## HMGN5 High mobility group nucleosome-binding domain-containing protein 5, Homo sapiens (entries 1 to 261 of 522)

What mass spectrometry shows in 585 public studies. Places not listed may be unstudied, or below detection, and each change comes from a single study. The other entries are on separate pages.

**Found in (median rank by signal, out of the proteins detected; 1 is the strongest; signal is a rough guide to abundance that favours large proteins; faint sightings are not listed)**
- KBM-7 cells | no. 170 of 7500 (1 study)
- mammary xenograft tumor (Homo sapiens with Mus musculus) | no. 190 of 8100 (1 study)
- K029A cells | no. 230 of 6600 (1 study)
- telencephalic organoids | no. 310 of 5900 (1 study)
- LNCaP AI cells | no. 410 of 6700 (1 study)
- T-ALL cells | no. 520 of 7500 (1 study)
- double-positive cells | no. 490 of 5800 (1 study)
- JJN-3 cells | no. 600 of 8400 (1 study)
- Kasumi-1 cells | no. 490 of 4500 (3 studies, 250 to 940)
- NALM-6 cells | no. 690 of 8100 (1 study)
- neurons | no. 670 of 5800 (1 study)
- OPM-2 cells | no. 860 of 8100 (1 study)
- SeAx cells | no. 600 of 3500 (1 study)
- SKM-1 cells | no. 820 of 6000 (1 study)
- prostate cancer cells | no. 1100 of 9600 (1 study)
- prostate tumor orthograft (Homo sapiens with Mus musculus) | no. 580 of 3000 (1 study)
- HAP1 cells | no. 900 of 7000 (12 studies, middle half 550 to 1300)
- T2 cells | no. 760 of 4700 (1 study)
- MEL202 R625G-DEG cells | no. 1000 of 7900 (1 study)
- hematopoietic stem cells | no. 680 of 3500 (1 study)
- LP-1 cells | no. 1100 of 8100 (1 study)
- MOLT-4 cells | no. 890 of 5600 (2 studies, 710 to 1100)
- KMS-34 cells | no. 830 of 4700 (1 study)
- SET-2 cells | no. 950 of 5900 (1 study)
- SEM cells | no. 1100 of 8100 (1 study)
- mobilized peripheral blood CD34+ cells | no. 1100 of 8300 (1 study)
- DAOY cells | no. 1100 of 7000 (1 study)
- KARPAS-45 cells | no. 780 of 3400 (1 study)
- SUP-T1 cells | no. 700 of 2700 (2 studies, 540 to 850)
- SUM159PT cells | no. 1100 of 6400 (3 studies, 640 to 1600)
- imBMEP-A cells | no. 810 of 3500 (1 study)
- cultured breast cell line | no. 1200 of 6900 (1 study)
- pancreatic neuroendocrine neoplasm | no. 1200 of 7000 (1 study)
- MEG-01 cells | no. 1300 of 7300 (2 studies, 1100 to 1400)
- NCI-H929 cells | no. 1400 of 8500 (1 study)
- ALL-SIL cells | no. 850 of 3300 (1 study)
- Ishikawa cells | no. 1100 of 5400 (2 studies, 890 to 1300)
- HEK293T cells | no. 1100 of 5400 (40 studies, middle half 880 to 1800)
- mammary epithelial and breast cancer cell lines | no. 1000 of 4300 (1 study)
- intestine | no. 710 of 2200 (1 study)
- OV81.2 cells | no. 1300 of 7200 (1 study)
- P12-ICHIKAWA cells | no. 920 of 3300 (1 study)
- SK-MEL-147 cells | no. 1400 of 8000 (1 study)
- HMy2.C1R cells | no. 1400 of 7700 (1 study)
- OCI-Ly1 cells | no. 1400 of 7900 (1 study)
- LS174T cells | no. 1100 of 4700 (2 studies, 1100 to 1200)
- fibroblastic foci | no. 850 of 2700 (1 study)
- ovarian clear cell carcinoma cells | no. 1300 of 6100 (1 study)
- SW48 cells | no. 960 of 3400 (1 study)
- CCRF-CEM cells | no. 1000 of 3600 (1 study)
- PLB-985 cells | no. 1300 of 5900 (1 study)
- KG-1a cells | no. 1300 of 6000 (1 study)
- PL-21 cells | no. 1300 of 5700 (1 study)
- BEAS-2B cells | no. 520 of 970 (1 study)
- HEL92.1.7 cells | no. 1300 of 5800 (1 study)
- 22Rv1 cells | no. 1200 of 5100 (7 studies, 600 to 3200)
- renal proximal tubular epithelial cells (Homo sapiens with BK polyomavirus) | no. 1500 of 7500 (1 study)
- renal proximal tubular epithelial cells | no. 1500 of 7500 (1 study)
- HL-60 cells | no. 1300 of 5500 (4 studies, 1100 to 2500)
- LNCaP cells | no. 1400 of 6300 (5 studies, 960 to 4400)
- HEK293T cells (Homo sapiens with Severe acute respiratory syndrome coronavirus 2) | no. 1300 of 5200 (1 study)
- Huh7 xenograft tumor (Homo sapiens with Mus musculus) | no. 1200 of 4400 (1 study)
- LGG275 astrocytoma cells | no. 1300 of 5300 (1 study)
- HFFF2 cells (Homo sapiens with Human betaherpesvirus 5) | no. 1500 of 6800 (1 study)
- OV231 cells | no. 1500 of 7200 (1 study)
- ME-1 cells | no. 1400 of 5800 (1 study)
- PEER cells | no. 1100 of 3400 (1 study)
- HEL cells | no. 1400 of 5500 (1 study)
- MNT-1 cells | no. 1400 of 5800 (2 studies, 1200 to 1600)
- embryonic stem cells | no. 1600 of 7100 (6 studies, 930 to 3100)
- LM2 cells | no. 1600 of 7400 (1 study)
- Merkel cell carcinoma xenograft tumor (Homo sapiens with Mus musculus) | no. 1900 of 11000 (1 study)
- prostate cancer organoids | no. 1600 of 7100 (1 study)
- WaGa cells (Homo sapiens with Merkel cell polyomavirus) | no. 1200 of 4200 (1 study)
- neural progenitor cells | no. 1600 of 7300 (3 studies, 170 to 4000)
- TT cells | no. 1700 of 8100 (1 study)
- acute myeloid leukemia cells | no. 1200 of 4300 (1 study)
- SW620 cells | no. 1500 of 6500 (5 studies, 920 to 3700)
- skin tumor | no. 1500 of 6500 (1 study)
- LM3 cells | no. 1400 of 5300 (1 study)
- MM.1S cells | no. 1400 of 5600 (8 studies, middle half 1200 to 2100)
- MKL-1 cells (Homo sapiens with Merkel cell polyomavirus) | no. 1200 of 3900 (1 study)
- HSB-2 cells | no. 1100 of 3300 (1 study)
- kidney organoids | no. 1200 of 3800 (2 studies, 960 to 1500)
- LOUCY cells | no. 1200 of 3600 (1 study)
- AMO-1 cells | no. 1400 of 5300 (1 study)
- SD-1 cells | no. 1500 of 5700 (1 study)
- UT-7 cells | no. 1500 of 5900 (1 study)
- spleen | no. 1100 of 3200 (1 study)
- SIG-M5 cells | no. 1500 of 5800 (1 study)
- bronchoalveolar lavage fluid | no. 900 of 2000 (1 study)
- 143B cells | no. 1400 of 4500 (1 study)
- Patu-T cells | no. 1100 of 2800 (1 study)
- fibroblasts (Homo sapiens with human cytomegalovirus) | no. 1700 of 6600 (1 study)
- PeTa cells | no. 1200 of 3700 (1 study)
- iPSC-derived microglia | no. 1700 of 6500 (1 study)
- H460 cells | no. 1400 of 4800 (2 studies, 780 to 2100)
- diffuse intrinsic pontine glioma cells | no. 1100 of 2600 (1 study)
- leukemic stem/progenitor cells | no. 1800 of 7800 (1 study)
- MOLT-16 cells | no. 1200 of 3400 (1 study)
- LPS141 cells | no. 1800 of 6600 (1 study)
- SU-DIPGXIII cells | no. 1100 of 2600 (1 study)
- bone marrow plasma cells | no. 1700 of 5900 (1 study)
- iPSC-derived cardiomyocyte differentiation culture | no. 1500 of 4400 (1 study)
- Caki-1 cells | no. 1300 of 3400 (1 study)
- stem cell-derived cerebral organoids | no. 1700 of 5600 (1 study)
- EBC-1 cells | no. 1900 of 7100 (1 study)
- NT2 cells | no. 1800 of 6100 (2 studies, 270 to 3300)
- Calu-3 cells (Homo sapiens with Severe acute respiratory syndrome coronavirus 2) | no. 2000 of 7400 (4 studies, 1000 to 4000)
- cerebral organoids | no. 1900 of 6500 (6 studies, 1100 to 4400)
- GP2d cells | no. 1800 of 6200 (1 study)
- brain organoids (Homo sapiens with Oropouche virus) | no. 1700 of 5200 (1 study)
- iPSC-derived cardiomyocytes | no. 1800 of 6000 (3 studies, 1500 to 2300)
- lymphoma cell lines | no. 2300 of 9100 (1 study)
- Jurkat cells | no. 1900 of 6500 (13 studies, middle half 1300 to 2500)
- testis | no. 1500 of 3900 (2 studies, 1200 to 1800)
- NB4 cells | no. 1900 of 6000 (1 study)
- Ewing sarcoma cells | no. 2100 of 7300 (1 study)
- iPSC-derived neuronal cells | no. 2100 of 7600 (1 study)
- U937 cells | no. 2000 of 6400 (3 studies, 1000 to 2800)
- lymphoblastoid cells | no. 1500 of 3600 (2 studies, 1300 to 1700)
- K562 cells | no. 1900 of 6200 (19 studies, middle half 1500 to 2500)
- medulloblastoma tumor | no. 2200 of 8300 (1 study)
- U2OS cells | no. 2000 of 6500 (14 studies, middle half 1800 to 2900)
- naive pluripotent stem cells | no. 1600 of 4300 (1 study)
- stem cell-derived islets | no. 1700 of 4700 (1 study)
- LS180 cells | no. 2600 of 11000 (1 study)
- neutrophils | no. 1600 of 4100 (2 studies, 1200 to 2000)
- fibroblasts (Homo sapiens with Murine respirovirus) | no. 2200 of 7300 (1 study)
- RKO cells | no. 1800 of 5200 (9 studies, middle half 1700 to 3000)
- HEK293 cells | no. 2100 of 6700 (34 studies, middle half 1500 to 3200)
- glioblastoma cells | no. 2200 of 7200 (3 studies, 1500 to 6600)
- carotid atherosclerotic plaque | no. 1700 of 4400 (1 study)
- RS4;11 cells | no. 2000 of 5800 (1 study)
- Ewing sarcoma xenograft tumors (Homo sapiens with Mus musculus) | no. 1900 of 5600 (1 study)
- thymus | no. 1500 of 3100 (1 study)
- CD4+ T cells | no. 2400 of 7700 (1 study)
- HFFF-TERT fibroblasts (Homo sapiens with human cytomegalovirus) | no. 2300 of 7300 (1 study)
- KYSE-270 cells | no. 2500 of 8300 (1 study)
- Expi293F cells | no. 1600 of 3400 (1 study)
- KM12L4a cells | no. 2100 of 5600 (1 study)
- iPSC-derived retinal pigment epithelium | no. 2400 of 7600 (1 study)
- OCI-AML5 cells | no. 2100 of 5900 (1 study)
- glioblastoma primary cells | no. 1600 of 3200 (1 study)
- cortical organoids | no. 1900 of 4800 (1 study)
- HPB-ALL cells | no. 1600 of 3200 (1 study)
- BT-549 cells | no. 2400 of 7000 (1 study)
- articular chondrocytes | no. 2400 of 7200 (1 study)
- T47D cells | no. 2200 of 5800 (2 studies, 1800 to 2600)
- cardiac organoids | no. 2000 of 5000 (2 studies, 1400 to 2600)
- THP-1 cells | no. 2300 of 6100 (9 studies, middle half 1600 to 2600)
- medulloblastoma | no. 2600 of 7700 (2 studies, 2200 to 3000)
- A549-ACE2 cells | no. 2200 of 5700 (2 studies, 1100 to 3300)
- H1792 cells | no. 1600 of 2900 (1 study)
- kidney | no. 1600 of 3000 (3 studies, 1300 to 1900)
- AsPC-1 cells | no. 2400 of 6700 (1 study)
- CD34+ hematopoietic stem/progenitor cells | no. 2500 of 7000 (1 study)
- KM12 cells | no. 2200 of 5500 (2 studies, 1600 to 2800)
- peripheral blood mononuclear cells | no. 2400 of 6300 (3 studies, 2000 to 2600)
- iPSC-derived neural cells | no. 2700 of 8300 (1 study)
- TEX cells | no. 2500 of 6800 (1 study)
- ERα-CALUX cells | no. 2100 of 4700 (1 study)
- OVCAR-8 cells | no. 2400 of 6300 (2 studies, 1600 to 3200)
- RPMI 8226 cells | no. 2100 of 4900 (1 study)
- A673 cells | no. 2400 of 6300 (1 study)
- MDA-MB-415 cells | no. 2000 of 4000 (1 study)
- colon organoids | no. 2700 of 7500 (1 study)
- skin | no. 2100 of 4800 (1 study)
- A549-ACE2 cells (Homo sapiens with Severe acute respiratory syndrome coronavirus 2) | no. 2300 of 5700 (2 studies, 1400 to 3300)
- Huh7 cells | no. 2600 of 7200 (3 studies, 2200 to 4600)
- A549 cells (Homo sapiens with Influenza A virus) | no. 2900 of 8800 (2 studies, 2100 to 3800)
- adrenal gland | no. 2600 of 6900 (2 studies)
- HFFF-TERT fibroblasts (Homo sapiens with Human betaherpesvirus 5) | no. 2800 of 7800 (1 study)
- SaOS-2 cells | no. 2600 of 7000 (1 study)
- SK-MEL-2 cells | no. 2500 of 6600 (1 study)
- metastatic pancreatic ductal adenocarcinoma tumor | no. 2600 of 7000 (1 study)
- kidney tubulointerstitium | no. 2600 of 6800 (1 study)
- CD34+ bone marrow cells | no. 2000 of 4100 (1 study)
- SK-OV-3 cells | no. 1600 of 2400 (2 studies, 490 to 2600)
- 293T cells | no. 2300 of 5400 (2 studies, 1700 to 3000)
- T-REx-293 cells | no. 2700 of 7100 (2 studies, 2400 to 2900)
- A2780 cells | no. 2500 of 6100 (4 studies, 1200 to 3600)
- Flp-In 293 cells | no. 2800 of 7700 (1 study)
- Ramos cells | no. 2400 of 5500 (4 studies, 1600 to 2800)
- frontal lobe | no. 1800 of 3000 (1 study)
- induced pluripotent stem cells | no. 2900 of 7800 (11 studies, middle half 2100 to 3200)
- iPSC-derived podocytes | no. 1900 of 3400 (1 study)
- PC-3 cells | no. 2800 of 7500 (3 studies, 1700 to 4300)
- pancreatic islets | no. 2300 of 4700 (3 studies, 1100 to 2500)
- NB1 cells | no. 3000 of 8300 (2 studies, 1200 to 4800)
- Flp-In T-REx 293 cells | no. 3000 of 8300 (1 study)
- hepatocytes | no. 2200 of 4300 (4 studies, 1000 to 2800)
- HK-2 cells (Homo sapiens with Severe acute respiratory syndrome coronavirus 2) | no. 2200 of 4300 (1 study)
- 293T cells (Homo sapiens with Severe acute respiratory syndrome coronavirus 2) | no. 2900 of 7600 (1 study)
- MDA-MB-231 cells | no. 2600 of 5800 (12 studies, middle half 2000 to 3400)
- THP-1 macrophages (Homo sapiens with Vaccinia virus) | no. 2900 of 7200 (1 study)
- A1847 cells | no. 2200 of 4400 (1 study)
- Calu-3 cells | no. 2900 of 7400 (2 studies, 2000 to 3900)
- retinal pigment epithelium | no. 2900 of 7100 (1 study)
- NCI-H660 cells | no. 3400 of 9500 (1 study)
- jejunal mucosa | no. 2800 of 6400 (1 study)
- OCI-AML2 cells | no. 2500 of 5200 (2 studies, 2200 to 2800)
- ACHN cells | no. 2100 of 3400 (1 study)
- stem cell-derived cardiomyocyte aggregates | no. 2200 of 4000 (1 study)
- brain | no. 2600 of 5500 (2 studies)
- paraganglioma | no. 2100 of 3500 (1 study)
- Caco-2 cells (Homo sapiens with Severe acute respiratory syndrome coronavirus 2) | no. 2600 of 5200 (1 study)
- Mono-Mac-6 cells | no. 2800 of 6000 (1 study)
- colorectal cancer organoids | no. 2900 of 6300 (2 studies, 2100 to 3800)
- OMM2.3 cells | no. 2100 of 3300 (1 study)
- pluripotent stem cells | no. 2800 of 5600 (1 study)
- jejunal enterocytes | no. 2900 of 6200 (1 study)
- HEK293 Flp-In cells | no. 3400 of 8400 (1 study)
- transplanted colon organoids | no. 3100 of 6700 (1 study)
- MCF10A cells | no. 3200 of 7200 (5 studies, 1000 to 5300)
- iPSC-derived cardioids | no. 2500 of 4600 (1 study)
- THP-1 cells (Homo sapiens with Mycobacterium marinum) | no. 2100 of 3100 (1 study)
- THP-1 macrophages | no. 2800 of 5500 (3 studies, 2500 to 2900)
- iPSC-derived midbrain dopaminergic neurons | no. 3100 of 6800 (2 studies, 2000 to 4200)
- iPSC-derived cortical neurons | no. 2800 of 5500 (2 studies, 2700 to 2900)
- pluripotent stem cell-derived neurons | no. 2400 of 4100 (1 study)
- luminal progenitor cells | no. 2900 of 5800 (1 study)
- honeycomb cyst airway | no. 2300 of 3500 (1 study)
- melanoma | no. 3300 of 7300 (3 studies, 3200 to 5000)
- MV4-11 cells | no. 3000 of 6000 (3 studies, 1100 to 3600)
- U-87 MG cells | no. 3400 of 7900 (2 studies, 2400 to 4500)
- DLD-1 cells | no. 3700 of 8900 (3 studies, 1900 to 6100)
- Caki-2 cells | no. 2200 of 3300 (1 study)
- choroid plexus organoids | no. 3100 of 6300 (1 study)
- HaCaT cells (Homo sapiens with Human alphaherpesvirus 1) | no. 3000 of 5800 (1 study)
- ML-2 cells | no. 3000 of 5800 (1 study)
- BE(2)-C cells | no. 2300 of 3500 (1 study)
- BeWo b30 cells | no. 2300 of 3300 (1 study)
- H9 embryonic stem cells | no. 2700 of 4600 (1 study)
- AML cells | no. 3000 of 5700 (3 studies, 2700 to 3400)
- HCT116 cells | no. 3100 of 6100 (14 studies, middle half 2500 to 3500)
- GSC456 glioblastoma stem cells | no. 3300 of 7000 (1 study)
- ECRF24 cells | no. 2300 of 3300 (1 study)
- MelJuso cells | no. 2300 of 3400 (1 study)
- skin-derived mast cells | no. 2600 of 4100 (1 study)
- HUVEC-CS cells | no. 3100 of 5900 (1 study)
- T cells | no. 2900 of 5400 (1 study)
- cancer cell lines | no. 3400 of 7300 (1 study)
- SW480 cells | no. 3600 of 8200 (2 studies, 1700 to 5600)
- THP-1 cells (Homo sapiens with Semliki Forest virus) | no. 2800 of 4900 (1 study)
- iPS cells | no. 3400 of 7100 (2 studies, 3000 to 3800)
- SK-N-BE(2) cells | no. 3500 of 7600 (1 study)
- RPE-1 cells | no. 2700 of 4600 (1 study)
- colon | no. 3000 of 5600 (2 studies, 2500 to 3600)
- peripheral blood leukemia cells | no. 3100 of 5600 (3 studies, 2700 to 3800)
- A375 cells | no. 3500 of 7400 (4 studies, 2100 to 6100)
- nasal epithelium ALI culture | no. 2700 of 4300 (1 study)
- nasal epithelium ALI culture (Homo sapiens with Severe acute respiratory syndrome coronavirus 2) | no. 2700 of 4300 (1 study)
- liver | no. 3100 of 5400 (8 studies, middle half 2200 to 3500)
- jejunal enteroids | no. 3500 of 6700 (1 study)
- granulosa cells | no. 3000 of 5200 (2 studies, 2500 to 3500)
- SK-N-BE(2)-C cells | no. 2900 of 4700 (1 study)
- colon cancer cells | no. 3300 of 6100 (1 study)
- dermal microvascular endothelial cells | no. 3500 of 6700 (2 studies, 3000 to 4000)
- OVCAR-3 cells | no. 4000 of 8700 (2 studies, 2200 to 5700)
- CaOV3 cells | no. 3000 of 5000 (1 study)